**Rattus norvegicus Akr1c1 – Aldo-keto reductase family 1, member C1**

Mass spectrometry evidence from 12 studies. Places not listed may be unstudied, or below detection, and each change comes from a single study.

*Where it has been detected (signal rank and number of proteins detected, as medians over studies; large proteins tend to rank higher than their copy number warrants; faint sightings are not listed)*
  kidney: rank 1100 of 6200 (4 studies, 930 to 1500)
  kidney tubules: rank 1600 of 5900 (1 study)
  heart: rank 1900 of 4500 (2 studies, 1300 to 2600)
  liver: rank 2100 of 4100 (5 studies, 330 to 2300)
  glomerulus: rank 2600 of 6200 (1 study)

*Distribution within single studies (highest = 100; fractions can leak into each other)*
  kidney 100

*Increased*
  liver microsomal fraction of adult male Wistar rats | morphine (10 mg/kg daily, 10 days) vs saline control | 2.7x (n=3)

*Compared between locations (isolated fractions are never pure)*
  Rattus norvegicus | kidney vs liver | 1.6x higher (n=3)
  Rattus norvegicus | tubules vs glomeruli, after ex vivo perifusion | 2.9x higher (n=3)
  Rattus norvegicus | lung vs kidney | quantified only in kidney (n=4)
  Rattus norvegicus | testis vs kidney | quantified only in kidney (n=4)